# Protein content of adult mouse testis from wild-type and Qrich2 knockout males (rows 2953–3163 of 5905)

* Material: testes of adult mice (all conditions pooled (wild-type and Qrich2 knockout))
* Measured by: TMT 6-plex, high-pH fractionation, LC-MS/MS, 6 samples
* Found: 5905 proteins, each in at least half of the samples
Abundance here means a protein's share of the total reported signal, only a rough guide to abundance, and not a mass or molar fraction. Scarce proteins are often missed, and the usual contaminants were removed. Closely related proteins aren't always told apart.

Gametocyte-specific factor 1-like (Gtsf1l) [Q9CWD0]: 75 ppm; Protein MIX23 (Mix23) [Q8R3Q6]: 75 ppm; Vacuolar protein sorting-associated protein 11 homolog (Vps11) [Q91W86]: 75 ppm; Beta-enolase (Eno3) [P21550]: 75 ppm; Pre-mRNA-splicing factor ATP-dependent RNA helicase PRP16 (Dhx38) [Q80X98]: 75 ppm; Nuclear cap-binding protein subunit 2 (Ncbp2) [Q9CQ49]: 75 ppm; Fibronectin type III domain-containing protein 8 (Fndc8) [Q9D2H8]: 75 ppm; Autophagy-related protein 2 homolog B (Atg2b) [Q80XK6]: 75 ppm; Calpain small subunit 1 (Capns1) [O88456]: 75 ppm; DnaJ homolog subfamily B member 3 (Dnajb3) [O35723]: 75 ppm; Alkaline phosphatase, tissue-nonspecific isozyme (Alpl) [P09242]: 75 ppm; Serine protease 46 (Prss46) [Q5M8S2]: 75 ppm; GLI pathogenesis-related 1 like 3 (Glipr1l3) [A0A1W2P7V2]: 75 ppm; Gametogenetin (Ggn) [Q80WJ1]: 75 ppm; Nuclear pore complex protein Nup107 (Nup107) [Q8BH74]: 75 ppm; Endophilin-B2 (Sh3glb2) [Q8R3V5]: 75 ppm; Ppfia1 protein (Ppfia1) [B2RXW8]: 75 ppm; Parvalbumin alpha (Pvalb) [P32848]: 75 ppm.
Rab5 GDP/GTP exchange factor (Rabgef1) [Q9JM13]: 75 ppm; Intraflagellar transport protein 27 homolog (Ift27) [Q9D0P8]: 75 ppm; Cyclin-Y-like protein 1 (Ccnyl1) [D3YUJ3]: 75 ppm; Crooked neck-like protein 1 (Crnkl1) [P63154]: 75 ppm; Predicted gene 45861 (Gm45861) [A0A1B0GS20]: 75 ppm; Serine/threonine-protein kinase 10 (Stk10) [O55098]: 74 ppm; Tectonin beta-propeller repeat-containing protein 1 (Tecpr1) [Q80VP0]: 74 ppm; Non-lysosomal glucosylceramidase (Gba2) [Q69ZF3]: 74 ppm; Mitochondrial chaperone BCS1 (Bcs1l) [Q9CZP5]: 74 ppm; Tudor domain-containing protein 3 (Tdrd3) [Q91W18]: 74 ppm; Dynein light chain Tctex-type protein 2B (Dynlt2b) [Q9CQ66]: 74 ppm; Probable isocitrate dehydrogenase [NAD] gamma 2, mitochondrial (Q8BPC6): 74 ppm; Myosin-7 (Myh7) [Q91Z83]: 74 ppm; Cathepsin Z (Ctsz) [Q9WUU7]: 74 ppm; Signal transducer and activator of transcription 3 (Stat3) [P42227]: 74 ppm; MAP kinase-activated protein kinase 2 (Mapkapk2) [P49138]: 74 ppm; mRNA turnover protein 4 homolog (Mrto4) [Q9D0I8]: 74 ppm; Kinectin (Ktn1) [A0A087WQF8]: 74 ppm.
PIH1 domain-containing protein 1 (Pih1d1) [Q9CQJ2]: 74 ppm; Membrane-associated progesterone receptor component 2 (Pgrmc2) [Q80UU9]: 74 ppm; Reproductive homeobox on X chromosome 8 (Rhox8) [Q4TU85]: 74 ppm; Inactive serine protease 39 (Prss39) [O70169]: 74 ppm; CDIP transferase, opposite strand (Cdiptos) [A0A1D5RLL8]: 74 ppm; Cilia- and flagella-associated protein 418 (Cfap418) [Q3UJP5]: 74 ppm; Monoacylglycerol lipase ABHD6 (Abhd6) [Q8R2Y0]: 74 ppm; ATP-dependent RNA helicase DDX25 (Ddx25) [Q9QY15]: 74 ppm; ESF1 homolog (Esf1) [Q3V1V3]: 74 ppm; Deoxyhypusine hydroxylase (Dohh) [Q99LN9]: 74 ppm; Protein FAM221A (Fam221a) [Q8C790]: 74 ppm; Mitochondrial import receptor subunit TOM20 homolog (Tomm20) [Q9DCC8]: 74 ppm; SUN domain-containing protein 3 (Sun3) [Q5SS91]: 73 ppm; Developmentally-regulated GTP-binding protein 2 (Drg2) [Q9QXB9]: 73 ppm; Serine/threonine-protein kinase 24 (Stk24) [Q99KH8]: 73 ppm; N-alpha-acetyltransferase 11 (Naa11) [Q3UX61]: 73 ppm; Mitochondrial dicarboxylate carrier (Slc25a10) [Q9QZD8]: 73 ppm; GPI ethanolamine phosphate transferase 3, catalytic subunit (Pigo) [Q9JJI6]: 73 ppm.
Histone H3.3 (H3-3a/H3-5) [P84244]: 73 ppm; MAGE family member B6B1 (Mageb6b2) [A2AHM1]: 73 ppm; Diphosphoinositol polyphosphate phosphohydrolase 2 (Nudt4) [Q8R2U6]: 73 ppm; Ras-related protein Rab-4B (Rab4b) [Q91ZR1]: 73 ppm; Retinol-binding protein 1 (Rbp1) [Q00915]: 73 ppm; Protein LSM14 homolog A (Lsm14a) [Q8K2F8]: 73 ppm; Histone H1.9 (H1-9) [Q9QYL0]: 73 ppm; Rap guanine nucleotide exchange factor 2 (Rapgef2) [Q8CHG7]: 73 ppm; Ectonucleoside triphosphate diphosphohydrolase 5 (Entpd5) [Q9WUZ9]: 73 ppm; Serine/threonine-protein phosphatase 1 regulatory subunit 10 (Ppp1r10) [Q80W00]: 73 ppm; Echinoderm microtubule-associated protein-like 2 (Eml2) [Q7TNG5]: 72 ppm; Tyrosine-protein kinase BAZ1B (Baz1b) [Q9Z277]: 72 ppm; Beta-defensin 19 (Defb19) [Q8K3I8]: 72 ppm; H2B.U histone 2 (H2bu2/H2bc26) [Q9D2U9]: 72 ppm; Ubiquitin-fold modifier-conjugating enzyme 1 (Ufc1) [Q9CR09]: 72 ppm; Protein diaphanous homolog 1 (Diaph1) [O08808]: 72 ppm; LIM domain-containing protein 2 (Limd2) [Q8BGB5]: 72 ppm; Vacuolar protein sorting-associated protein 28 homolog (Vps28) [Q9D1C8]: 72 ppm.
3-mercaptopyruvate sulfurtransferase (Mpst) [Q99J99]: 72 ppm; DNA topoisomerase 2-binding protein 1 (Topbp1) [Q6ZQF0]: 72 ppm; Ribosyldihydronicotinamide dehydrogenase [quinone] (Nqo2) [Q9JI75]: 72 ppm; sn-1-specific diacylglycerol lipase ABHD11 (Abhd11) [Q8K4F5]: 72 ppm; Signal recognition particle 9 kDa protein (Srp9) [P49962]: 72 ppm; U6 snRNA-associated Sm-like protein LSm2 (Lsm2) [O35900]: 72 ppm; Protein SHQ1 homolog (Shq1) [Q7TMX5]: 72 ppm; Acyl-coenzyme A thioesterase 13 (Acot13) [Q9CQR4]: 72 ppm; Segment polarity protein dishevelled homolog DVL-2 (Dvl2) [Q60838]: 72 ppm; Protein FAM170A (Fam170a) [Q66LM6]: 71 ppm; Transcription initiation factor IIB (Gtf2b) [P62915]: 71 ppm; High mobility group nucleosome-binding domain-containing protein 5 (Hmgn5) [Q9JL35]: 71 ppm; CCR4-NOT transcription complex subunit 7 (Cnot7) [Q60809]: 71 ppm; SPEM family member 3 (Spem3) [A0A1B0GT45]: 71 ppm; General transcription factor IIH subunit 2 (Gtf2h2) [Q9JIB4]: 71 ppm; Complement decay-accelerating factor, GPI-anchored (Cd55) [Q61475]: 71 ppm; Protein virilizer homolog (Virma) [A2AIV2]: 71 ppm; KN motif and ankyrin repeat domain-containing protein 3 (Kank3) [Q9Z1P7]: 71 ppm.
Protein S100-A11 (S100a11) [P50543]: 71 ppm; Probable ATP-dependent RNA helicase DDX41 (Ddx41) [Q91VN6]: 71 ppm; Legumain (Lgmn) [O89017]: 71 ppm; Engulfment and cell motility protein 1 (Elmo1) [Q8BPU7]: 71 ppm; Lysine-specific demethylase 5B (Kdm5b) [Q80Y84]: 71 ppm; Death-inducer obliterator 1 (Dido1) [Q8C9B9]: 71 ppm; Zinc finger CW-type PWWP domain protein 1 (Zcwpw1) [Q6IR42]: 71 ppm; Cilia- and flagella-associated protein 97 (Cfap97) [Q6ZPR1]: 71 ppm; Zinc finger CCCH domain-containing protein 11A (Zc3h11a) [Q6NZF1]: 71 ppm; Protein EFR3 homolog A (Efr3a) [Q8BG67]: 71 ppm; SH3 domain-binding glutamic acid-rich-like protein 2 (Sh3bgrl2) [Q8BG73]: 71 ppm; Pre-mRNA-splicing factor SYF1 (Xab2) [Q9DCD2]: 71 ppm; Basal cell adhesion molecule (Bcam) [Q9R069]: 71 ppm; Ubiquitin-associated domain-containing protein 1 (Ubac1) [Q8VDI7]: 71 ppm; Lysozyme-like protein 6 (Lyzl6) [Q9DA11]: 71 ppm; Non-structural maintenance of chromosomes element 3 homolog (Nsmce3) [Q9CPR8]: 71 ppm; Glutathione peroxidase 3 (Gpx3) [P46412]: 71 ppm; Histidine-rich glycoprotein (Hrg) [Q9ESB3]: 71 ppm.
Cytoplasmic dynein 2 intermediate chain 2 (Dync2i2) [Q5U4F6]: 71 ppm; Tyrosine-protein phosphatase non-receptor type 21 (Ptpn21) [Q62136]: 71 ppm; Bromodomain-containing protein 8 (Brd8) [Q8R3B7]: 71 ppm; Muskelin (Mkln1) [O89050]: 71 ppm; BRISC and BRCA1-A complex member 2 (Babam2) [Q8K3W0]: 71 ppm; EGF-containing fibulin-like extracellular matrix protein 1 (Efemp1) [Q8BPB5]: 71 ppm; U6 snRNA-associated Sm-like protein LSm8 (Lsm8) [Q6ZWM4]: 71 ppm; Putative lipid scramblase CLPTM1 (Clptm1) [Q8VBZ3]: 71 ppm; N-terminal kinase-like protein (Scyl1) [Q9EQC5]: 70 ppm; AP-3 complex subunit sigma-1 (Ap3s1) [Q9DCR2]: 70 ppm; Disheveled-associated activator of morphogenesis 2 (Daam2) [Q80U19]: 70 ppm; Regulation of nuclear pre-mRNA domain-containing protein 1B (Rprd1b) [Q9CSU0]: 70 ppm; F-actin-capping protein subunit alpha-3 (Capza3) [P70190]: 70 ppm; Protein BRICK1 (Brk1) [Q91VR8]: 70 ppm; Microtubule-associated protein 1 light chain 3 alpha (Map1lc3a) [Q91VR7]: 70 ppm; Anoctamin-10 (Ano10) [Q8BH79]: 70 ppm; Quinone oxidoreductase-like protein 1 (Cryzl1) [Q921W4]: 70 ppm; DNA polymerase epsilon subunit 3 (Pole3) [Q9JKP7]: 70 ppm.
Proteasome inhibitor PI31 subunit (Psmf1) [Q8BHL8]: 70 ppm; Uncharacterized protein C10orf62 homolog (Q80Y39): 70 ppm; X-linked retinitis pigmentosa GTPase regulator-interacting protein 1 (Rpgrip1) [Q9EPQ2]: 70 ppm; Guanine nucleotide-binding protein G(I)/G(S)/G(T) subunit beta-1 (Gnb1) [P62874]: 70 ppm; Tripartite motif-containing 80 (Trim80) [Q3V061]: 70 ppm; Steroid receptor RNA activator 1 (Sra1) [Q80VJ2]: 70 ppm; Epsin-1 (Epn1) [Q80VP1]: 70 ppm; Integrin alpha-V (Itgav) [P43406]: 70 ppm; tRNA methyltransferase 10 homolog A (Trmt10a) [Q8C1Z8]: 70 ppm; FK506-binding protein 15 (Fkbp15) [Q6P9Q6]: 70 ppm; Glycosyltransferase 8 domain-containing protein 1 (Glt8d1) [Q6NSU3]: 70 ppm; Receptor expression-enhancing protein 5 (Reep5) [Q60870]: 70 ppm; SWI/SNF-related matrix-associated actin-dependent regulator of chromatin subfamily D member 1 (Smarcd1) [Q61466]: 70 ppm; Testis-expressed protein 264 homolog (Tex264) [E9Q137]: 70 ppm; [Pyruvate dehydrogenase (acetyl-transferring)] kinase isozyme 1, mitochondrial (Pdk1) [Q8BFP9]: 69 ppm; Rap1 GTPase-GDP dissociation stimulator 1 (Rap1gds1) [E9Q912]: 69 ppm; CAAX prenyl protease 1 homolog (Zmpste24) [Q80W54]: 69 ppm; Cdc42 effector protein 4 (Cdc42ep4) [Q9JM96]: 69 ppm.
Zinc finger MYM-type protein 2 (Zmym2) [Q9CU65]: 69 ppm; E3 ubiquitin-protein ligase BRE1A (Rnf20) [Q5DTM8]: 69 ppm; Transportin-2 (Tnpo2) [Q99LG2]: 69 ppm; LIM and cysteine-rich domains protein 1 (Lmcd1) [Q8VEE1]: 69 ppm; Quinone oxidoreductase-like protein 2 (Cryzl2) [Q3UNZ8]: 69 ppm; Death-associated protein 1 (Dap) [Q91XC8]: 69 ppm; Nonsense-mediated mRNA decay factor SMG9 (Smg9) [Q9DB90]: 69 ppm; Serine/threonine-protein kinase SMG1 (Smg1) [Q8BKX6]: 69 ppm; Methionine synthase (Mtr) [A6H5Y3]: 69 ppm; SPRY domain-containing protein 4 (Spryd4) [Q91WK1]: 69 ppm; Leucine-rich repeat and WD repeat-containing protein 1 (LRWD1) [Q8BUI3]: 68 ppm; Disabled homolog 2 (Dab2) [P98078]: 68 ppm; RING-type E3 ubiquitin-protein ligase PPIL2 (Ppil2) [Q9D787]: 68 ppm; Protein NDRG3 (Ndrg3) [Q9QYF9]: 68 ppm; Peptidylprolyl isomerase domain and WD repeat-containing protein 1 (Ppwd1) [Q8CEC6]: 68 ppm; (3R)-3-hydroxyacyl-CoA dehydrogenase (Hsd17b8) [P50171]: 68 ppm; Kinesin-like protein KIF17 (Kif17) [Q99PW8]: 68 ppm; Fumarylacetoacetase (Fah) [P35505]: 68 ppm.
Asparaginyl-tRNA synthetase (Nars2) [Q8BGV0]: 68 ppm; Serine hydrolase RBBP9 (Rbbp9) [O88851]: 68 ppm; Protein cereblon (Crbn) [Q8C7D2]: 68 ppm; Melanoma-associated antigen B4 (Mageb4) [A2A9R3]: 68 ppm; Charged multivesicular body protein 6 (Chmp6) [P0C0A3]: 68 ppm; Mitochondrial potassium channel ATP-binding subunit (Abcb8) [Q9CXJ4]: 68 ppm; Tuftelin-interacting protein 11 (Tfip11) [Q9ERA6]: 68 ppm; Protein LSM14 homolog B (Lsm14b) [Q8CGC4]: 68 ppm; Probable thioesterase PNKD (Pnkd) [Q69ZP3]: 68 ppm; WD repeat-containing protein 82 (Wdr82) [Q8BFQ4]: 68 ppm; Trafficking protein particle complex subunit 3 (Trappc3) [O55013]: 68 ppm; Choline/ethanolamine kinase (Chkb) [O55229]: 67 ppm; Serine--tRNA ligase, mitochondrial (Sars2) [Q9JJL8]: 67 ppm; RIKEN cDNA 1700049L16 gene (1700049L16Rik) [Q8BW07]: 67 ppm; Elongation factor Ts, mitochondrial (Tsfm) [Q9CZR8]: 67 ppm; Guanine nucleotide-binding protein subunit alpha-14 (Gna14) [P30677]: 67 ppm; Peflin (Pef1) [Q8BFY6]: 67 ppm; Phosphatidylinositol 5-phosphate 4-kinase type-2 gamma (Pip4k2c) [Q91XU3]: 67 ppm.
AT-rich interactive domain-containing protein 2 (Arid2) [E9Q7E2]: 67 ppm; CREB-regulated transcription coactivator 3 (Crtc3) [Q91X84]: 67 ppm; Tetratricopeptide repeat protein 4 (Ttc4) [Q8R3H9]: 67 ppm; Peroxisomal 2,4-dienoyl-CoA reductase [(3E)-enoyl-CoA-producing] (Decr2) [Q9WV68]: 67 ppm; Phosphatidylinositol 4-phosphate 3-kinase C2 domain-containing subunit alpha (Pik3c2a) [Q61194]: 67 ppm; BLOC-1-related complex subunit 6 (Borcs6) [Q9D6W8]: 67 ppm; NHP2-like protein 1 (Snu13) [Q9D0T1]: 67 ppm; Ethylmalonyl-CoA decarboxylase (Echdc1) [Q9D9V3]: 67 ppm; Ras-related protein Rab-28 (Rab28) [Q99KL7]: 67 ppm; Expressed sequence BB014433 (BB014433) [Q8C5R5]: 67 ppm; Chloride intracellular channel protein 4 (Clic4) [Q9QYB1]: 67 ppm; Protein NipSnap homolog 3B (Nipsnap3b) [Q9CQE1]: 67 ppm; Stromal cell-derived factor 2 (Sdf2) [Q9DCT5]: 67 ppm; Periphilin-1 (Pphln1) [Q8K2H1]: 67 ppm; Probable inactive serine protease 37 (Prss37) [Q9DAA4]: 67 ppm; Very-long-chain (3R)-3-hydroxyacyl-CoA dehydratase 2 (Hacd2) [Q9D3B1]: 67 ppm; Stromal membrane-associated protein 1 (Smap1) [Q91VZ6]: 66 ppm; Adenosine 5'-monophosphoramidase HINT3 (Hint3) [Q9CPS6]: 66 ppm.
Surfeit locus protein 4 (Surf4) [Q64310]: 66 ppm; Striatin-4 (Strn4) [P58404]: 66 ppm; Next to BRCA1 gene 1 protein (Nbr1) [P97432]: 66 ppm; Ig gamma-3 chain C region (Ighg3) [P03987]: 66 ppm; Cation channel sperm-associated auxiliary subunit epsilon (Catspere/Catspere2) [P0DP43]: 66 ppm; Coiled-coil domain-containing protein 22 (Ccdc22) [Q9JIG7]: 66 ppm; cAMP-responsive element modulator (Crem) [E9PV35]: 66 ppm; Centrosomal protein of 170 kDa (Cep170) [Q6A065]: 66 ppm; Sorcin (Sri) [Q6P069]: 66 ppm; aldose reductase (Akr1b10) [Q8BIV6]: 66 ppm; Malonyl-CoA-acyl carrier protein transacylase, mitochondrial (Mcat) [Q8R3F5]: 66 ppm; Holocytochrome c-type synthase (Hccs) [P53702]: 66 ppm; CDGSH iron-sulfur domain-containing protein 2 (Cisd2) [Q9CQB5]: 66 ppm.